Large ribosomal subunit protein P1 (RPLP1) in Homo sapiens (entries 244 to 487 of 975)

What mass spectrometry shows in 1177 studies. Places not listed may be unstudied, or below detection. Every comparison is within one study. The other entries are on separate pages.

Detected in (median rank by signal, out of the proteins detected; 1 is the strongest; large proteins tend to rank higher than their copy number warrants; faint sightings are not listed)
  T-REx-293 cells; no. 510 of 7100 (2 studies, 250 to 780)
  esophagus; no. 280 of 2000 (2 studies, 140 to 410)
  cortical neurons; no. 290 of 2200 (1 study)
  CD3+ T cells; no. 340 of 3100 (1 study)
  right atrial appendage; no. 390 of 3900 (1 study)
  MO3.13 cells; no. 260 of 1800 (4 studies, 210 to 580)
  LS1034 cells; no. 550 of 7900 (1 study)
  2-cell embryo; no. 480 of 6100 (1 study)
  iPSC-derived cardiac cells; no. 510 of 6800 (1 study)
  OE33 cells; no. 420 of 4600 (2 studies, 210 to 630)
  heart left ventricle; no. 460 of 5500 (3 studies, 360 to 2800)
  dermal interstitial fluid; no. 220 of 1300 (1 study)
  HMEC-1 cells; no. 360 of 3300 (1 study)
  JeKo-1 cells; no. 470 of 5500 (1 study)
  T cells; no. 370 of 3300 (4 studies, 25 to 1200)
  DKFZ-BT40 cells; no. 480 of 5600 (1 study)
  skin; no. 340 of 2900 (5 studies, 150 to 1700)
  bone marrow reticulocytes; no. 270 of 1700 (1 study)
  SUP-T1 cells; no. 330 of 2700 (2 studies, 62 to 600)
  myoblasts; no. 370 of 3400 (1 study)
  Tig120 fibroblasts; no. 380 of 3500 (1 study)
  SUIT-2 cells; no. 310 of 2300 (2 studies, 180 to 440)
  OCI cells; no. 350 of 2900 (1 study)
  K562 cells; no. 490 of 5600 (19 studies, middle half 250 to 2400)
  bronchial epithelial cells (Homo sapiens with Severe acute respiratory syndrome-related coronavirus); no. 480 of 5400 (1 study)
  pancreatic cancer cells; no. 520 of 6300 (1 study)
  epidermal keratinocytes; no. 340 of 2600 (2 studies, 35 to 640)
  intestine; no. 310 of 2200 (1 study)
  foreskin fibroblasts; no. 370 of 3000 (3 studies, 240 to 3100)
  KURAMOCHI cells; no. 480 of 5100 (1 study)
  HBEC3-KT cells; no. 460 of 4600 (1 study)
  pancreatic ductal adenocarcinoma xenograft (Homo sapiens with Mus musculus); no. 360 of 2800 (1 study)
  colon goblet cells; no. 560 of 6800 (1 study)
  ReN-derived astrocytes; no. 330 of 2300 (1 study)
  bile duct; no. 360 of 2800 (2 studies, 160 to 560)
  AMO-1 cells; no. 430 of 3900 (2 studies, 21 to 850)
  brain microvascular endothelial cells; no. 480 of 4900 (5 studies, 320 to 1400)
  aortic endothelial cells; no. 550 of 6100 (2 studies, 140 to 960)
  CaOV3 cells; no. 500 of 5000 (1 study)
  MDA-MB-231-LM2 cells; no. 530 of 5600 (1 study)
  SeAx cells; no. 420 of 3500 (1 study)
  primary hepatocytes; no. 500 of 4900 (3 studies, 190 to 830)
  THP-1 cells (Homo sapiens with Mycobacterium marinum); no. 400 of 3100 (1 study)
  naive T cells; no. 530 of 5400 (1 study)
  Ramos cells; no. 470 of 4300 (4 studies, 81 to 620)
  KG-1 cells; no. 560 of 6000 (1 study)
  hepatocyte spheroids; no. 410 of 3200 (3 studies, 78 to 610)
  3D intestinal model; no. 240 of 1100 (1 study)
  SUM159PT cells; no. 540 of 5600 (4 studies, 120 to 4900)
  umbilical vein endothelial cells; no. 470 of 4100 (6 studies, 13 to 2400)
  parietal cortex; no. 440 of 3700 (1 study)
  reticulocytes; no. 250 of 1200 (1 study)
  CFPAC-1 cells; no. 340 of 2200 (2 studies, 230 to 460)
  WM-266-4 cells; no. 370 of 2500 (1 study)
  thymus; no. 410 of 3100 (1 study)
  Capan-2 cells; no. 360 of 2300 (2 studies, 250 to 470)
  HEL92.1.7 cells; no. 570 of 5800 (1 study)
  SKOV3-IP1 cells; no. 590 of 6300 (1 study)
  Mono-Mac-6 cells; no. 580 of 6000 (1 study)
  kidney organoids; no. 470 of 3800 (2 studies, 140 to 790)
  HPDE cells; no. 380 of 2500 (1 study)
  LNCaP cells; no. 580 of 6000 (7 studies, 32 to 1800)
  conventional CD4+ T cells; no. 420 of 3000 (1 study)
  HPAF-II cells; no. 370 of 2300 (2 studies, 240 to 500)
  HFE145 cells; no. 380 of 2400 (1 study)
  microglia; no. 660 of 7200 (1 study)
  occipital cortex; no. 480 of 3800 (1 study)
  fibroblasts; no. 530 of 4700 (5 studies, 85 to 5100)
  CD34+ hematopoietic stem/progenitor cells; no. 650 of 7000 (1 study)
  U937 cells; no. 570 of 5400 (6 studies, 8 to 2400)
  colon mucosa; no. 480 of 3700 (4 studies, 100 to 830)
  glioblastoma cells; no. 470 of 3600 (7 studies, 40 to 1900)
  hepatocytes; no. 470 of 3500 (7 studies, 92 to 1000)
  PNT1A cells; no. 570 of 5300 (1 study)
  JJN-3 cells; no. 730 of 8400 (1 study)
  SK-N-BE(2) cells (Homo sapiens with Human alphaherpesvirus 3); no. 590 of 5600 (1 study)
  low-grade serous ovarian carcinoma cell lines; no. 590 of 5500 (1 study)
  astrocytes; no. 500 of 4000 (3 studies, 250 to 3600)
  U2OS cells; no. 580 of 5200 (16 studies, middle half 350 to 1300)
  DKFZ-BT66 cells; no. 600 of 5700 (1 study)
  skin fibroblasts; no. 530 of 4400 (5 studies, 420 to 2000)
  trophectoderm stem cells; no. 440 of 3000 (1 study)
  adrenal gland; no. 600 of 5600 (2 studies, 270 to 940)
  NCI-H292 cells; no. 370 of 2000 (1 study)
  SCC61 cells; no. 470 of 3300 (1 study)
  RH36 cells; no. 530 of 4300 (1 study)
  MKN45 cells; no. 400 of 2400 (1 study)
  BT12 cells; no. 400 of 2400 (1 study)
  thyroid; no. 370 of 2000 (2 studies, 290 to 460)
  femoral artery; no. 500 of 3600 (1 study)
  Hs 766T cells; no. 400 of 2400 (2 studies, 200 to 610)
  OCI-Ly1 cells; no. 740 of 7900 (1 study)
  N/TERT keratinocytes; no. 570 of 4700 (1 study)
  differentiated SH-SY5Y cells; no. 300 of 1300 (1 study)
  MDA-MB-231 cells; no. 530 of 4000 (30 studies, middle half 280 to 1400)
  THP-1 macrophages; no. 480 of 3200 (9 studies, middle half 210 to 750)
  oral squamous cell carcinoma; no. 580 of 4600 (1 study)
  THP-1 cells; no. 540 of 4000 (15 studies, middle half 340 to 1200)
  HFF-1 cells; no. 590 of 4700 (4 studies, 300 to 610)
  Expi293F cells; no. 500 of 3400 (1 study)
  iPSC-derived cardiomyocytes; no. 680 of 6100 (4 studies, 13 to 1200)
  glioblastoma stem cells; no. 430 of 2500 (1 study)
  AsPC-1 cells; no. 560 of 4000 (3 studies, 210 to 810)
  colon organoids; no. 510 of 3300 (3 studies, 140 to 1100)
  Caki-2 cells; no. 410 of 2100 (2 studies, 97 to 720)
  lung fibroblasts on scaffold; no. 180 of 390 (1 study)
  myoblasts (Homo sapiens with Zika virus); no. 520 of 3300 (1 study)
  regulatory T cells; no. 500 of 3100 (1 study)
  podocytes; no. 450 of 2400 (1 study)
  iPSC-derived myoblasts; no. 690 of 5700 (1 study)
  temporal lobe; no. 560 of 3800 (1 study)
  BT-474 cells; no. 700 of 5800 (4 studies, 240 to 3200)
  TIG-3 cells; no. 760 of 6700 (1 study)
  hepatic progenitor cells; no. 540 of 3400 (1 study)
  HFF-1 cells (Homo sapiens with Human betaherpesvirus 5); no. 660 of 5100 (1 study)
  transplanted colon organoids; no. 640 of 4700 (1 study)
  CD8+ T cell clones; no. 500 of 2800 (1 study)
  293T cells (Homo sapiens with Severe acute respiratory syndrome coronavirus 2); no. 810 of 7600 (1 study)
  colon submucosa/wall; no. 510 of 3000 (1 study)
  coronary artery smooth muscle cells; no. 580 of 3800 (1 study)
  nasal mucosa; no. 280 of 860 (1 study)
  breast tumor; no. 490 of 2800 (4 studies, 360 to 2000)
  CD8+ T cells; no. 420 of 2000 (2 studies, 340 to 500)
  ML-2 cells; no. 720 of 5800 (1 study)
  A549 cells; no. 750 of 6200 (24 studies, middle half 260 to 1300)
  heart; no. 430 of 2000 (3 studies, 330 to 870)
  A431 cells; no. 760 of 6200 (2 studies, 110 to 1400)
  iPSC-derived astrocytes; no. 810 of 6800 (4 studies, 540 to 4300)
  oral squamous cell carcinoma tissue; no. 400 of 1700 (1 study)
  medial ganglionic eminence; no. 270 of 760 (1 study)
  tear fluid and conjunctival cells; no. 320 of 1100 (1 study)
  umbilical cord blood; no. 460 of 2200 (1 study)
  BxPC-3 cells; no. 480 of 2400 (1 study)
  HEK293T cells (Homo sapiens with Human immunodeficiency virus 1); no. 280 of 800 (1 study)
  3D intestinal model (Homo sapiens with Entamoeba histolytica); no. 350 of 1200 (1 study)
  HSMM-C3 cells; no. 640 of 4100 (1 study)
  left ventricle; no. 700 of 5000 (5 studies, 360 to 800)
  articular chondrocytes; no. 270 of 730 (1 study)
  bronchial epithelial cells; no. 680 of 4600 (2 studies, 410 to 940)
  mesenchymal stem cells; no. 580 of 3300 (3 studies, 370 to 780)
  PLB-985 cells; no. 770 of 5900 (1 study)
  iPSC-derived macrophages; no. 780 of 6100 (2 studies, 460 to 1100)
  ECRF24 cells; no. 580 of 3300 (1 study)
  inner limiting membrane; no. 260 of 670 (1 study)
  CHLA-266 cells; no. 530 of 2700 (1 study)
  breast; no. 640 of 3900 (4 studies, 430 to 3400)
  subcutaneous adipose tissue; no. 490 of 2200 (3 studies, 480 to 870)
  Patu-T cells; no. 540 of 2800 (1 study)
  carotid artery; no. 200 of 370 (1 study)
  A549 cells (Homo sapiens with Simian adenovirus Y25 with Severe acute respiratory syndrome coronavirus 2); no. 840 of 6400 (1 study)
  tumor pericytes; no. 780 of 5600 (1 study)
  HEK293T cells (Homo sapiens with Human immunodeficiency virus 2); no. 300 of 820 (1 study)
  T-ALL cells; no. 740 of 4800 (2 studies, 450 to 1000)
  NCI-H929 cells; no. 980 of 8500 (1 study)
  Calu-3 cells (Homo sapiens with Severe acute respiratory syndrome coronavirus 2); no. 920 of 7400 (4 studies, 83 to 3300)
  tear fluid; no. 590 of 3000 (5 studies, 440 to 2000)
  CCRF-CEM cells; no. 650 of 3600 (1 study)
  liver sinusoidal endothelial cells; no. 890 of 6800 (1 study)
  embryonic stem cells; no. 910 of 7100 (6 studies, 250 to 3800)
  RKO cells; no. 770 of 5100 (6 studies, 79 to 3400)
  AML blasts; no. 820 of 5800 (2 studies, 110 to 1500)
  HFE cells; no. 450 of 1700 (1 study)
  ACH-3P cells; no. 560 of 2600 (1 study)
  LOUCY cells; no. 670 of 3600 (1 study)
  frontal cortex; no. 670 of 3700 (3 studies, 440 to 2300)
  MKN cells; no. 530 of 2200 (1 study)
  HMC3 cells; no. 1000 of 8100 (2 studies, 240 to 1800)
  NUGC cells; no. 530 of 2200 (1 study)
  left atrium; no. 830 of 5300 (1 study)
  pancreatic tumor; no. 1000 of 7600 (3 studies, 580 to 1800)
  iPSC-derived podocytes; no. 670 of 3400 (1 study)
  CD4+ T cells; no. 1000 of 7700 (3 studies, 160 to 4500)
  pancreatic ductal adenocarcinoma cells; no. 440 of 1400 (1 study)
  pluripotent stem cells; no. 870 of 5600 (1 study)
  HPB-ALL cells; no. 660 of 3200 (1 study)
  PL-21 cells; no. 880 of 5700 (1 study)
  sputum; no. 500 of 1800 (3 studies, 160 to 640)
  neural retina; no. 330 of 810 (1 study)
  skeletal muscle myotubes; no. 680 of 3400 (2 studies, 78 to 1300)
  NUGC-4 cells; no. 560 of 2300 (1 study)
  pancreas; no. 700 of 3600 (6 studies, 460 to 3600)
  WM239A cells; no. 990 of 7200 (1 study)
  liver; no. 810 of 4700 (17 studies, middle half 380 to 1400)
  SW620 cells; no. 650 of 3000 (4 studies, 100 to 3800)
  MM6 cells; no. 910 of 5900 (1 study)
  SU.86.86 cells; no. 1100 of 7900 (1 study)
  ACHN cells; no. 700 of 3400 (1 study)
  intracellular in epithelial cells (Pseudomonas aeruginosa with Homo sapiens); no. 780 of 4200 (1 study)
  C-33 A cells; no. 440 of 1400 (1 study)
  chronic lymphocytic leukemia cells; no. 740 of 3800 (3 studies, 30 to 1300)
  hepatocyte-like cells; no. 690 of 3300 (1 study)
  pancreatic tumor epithelium; no. 680 of 3200 (1 study)
  Calu-3 cells; no. 1000 of 7400 (2 studies, 84 to 2000)
  SD-1 cells; no. 920 of 5700 (1 study)
  dermal microvascular endothelial cells; no. 1000 of 6700 (2 studies, 160 to 1800)
  cytotrophoblast progenitor cells; no. 660 of 2900 (1 study)
  hepatic stellate cells; no. 990 of 6400 (1 study)
  pluripotent stem cell-derived neurons; no. 790 of 4100 (1 study)
  OE19 cells; no. 710 of 3200 (1 study)
  lateral ganglionic eminence; no. 350 of 770 (1 study)
  prostate cancer cells; no. 840 of 4500 (2 studies, 280 to 1400)
  RPTEC/TERT1 cells; no. 720 of 3300 (2 studies, 720 to 730)
  cultured breast cell line; no. 1100 of 6900 (1 study)
  A673 cells; no. 970 of 5900 (2 studies, 610 to 1300)
  GAMG cells; no. 1100 of 7000 (2 studies, 190 to 1900)
  SiHa cells; no. 480 of 1400 (1 study)
  1411H cells; no. 580 of 2100 (1 study)
  MOLT-16 cells; no. 740 of 3400 (1 study)
  mammary xenograft tumor (Homo sapiens with Mus musculus); no. 1200 of 8100 (1 study)
  peripheral blood leukocytes; no. 820 of 4100 (1 study)
  macrophages; no. 800 of 3900 (1 study)
  mammary gland; no. 400 of 950 (1 study)
  MM.1S cells; no. 1000 of 5900 (7 studies, 34 to 5100)
  cerebral organoids; no. 900 of 4700 (7 studies, 220 to 2100)
  iPSC-derived neurons; no. 1100 of 6800 (6 studies, 45 to 3800)
  KARPAS-45 cells; no. 760 of 3400 (1 study)
  low-density neutrophils; no. 750 of 3200 (1 study)
  UT-7 cells; no. 1000 of 5900 (1 study)
  dental pulp; no. 390 of 870 (1 study)
  left ventricle myocardium; no. 560 of 1700 (2 studies, 210 to 900)
  HT-1080 cells; no. 960 of 5000 (5 studies, 120 to 2000)
  cancer-associated fibroblasts; no. 1100 of 6400 (1 study)
  neuroblastoma cells; no. 840 of 3800 (1 study)
  Ewing sarcoma xenograft tumors (Homo sapiens with Mus musculus); no. 1000 of 5600 (1 study)
  PL45 cells; no. 680 of 2500 (1 study)
  LS174T cells; no. 810 of 3500 (1 study)
  breast cell lines; no. 670 of 2300 (1 study)
  P12-ICHIKAWA cells; no. 800 of 3300 (1 study)
  K029A cells; no. 1100 of 6300 (1 study)
  SUIT-2.028 cells; no. 580 of 1700 (1 study)
  HSB-2 cells; no. 800 of 3300 (1 study)
  A549 cells (Homo sapiens with Severe acute respiratory syndrome coronavirus 2); no. 880 of 4100 (4 studies, 66 to 1100)
  RS4;11 cells; no. 1100 of 5800 (1 study)
  OECM-1 cells; no. 1100 of 6700 (1 study)
  pancreatic stroma; no. 1000 of 5300 (1 study)
  semen; no. 380 of 720 (1 study)
  infrarenal aorta; no. 690 of 2300 (1 study)
  epidermis; no. 620 of 1900 (3 studies, 400 to 1000)
  bone marrow-derived mesenchymal stromal cells; no. 370 of 650 (1 study)
  exocrine pancreas parenchyma; no. 1100 of 5900 (1 study)
  visceral adipose tissue; no. 630 of 1900 (2 studies, 430 to 840)
  chorionic villi; no. 560 of 1500 (1 study)
  DU145 cells; no. 1200 of 6200 (2 studies, 600 to 1700)
  ME-1 cells; no. 1100 of 5800 (1 study)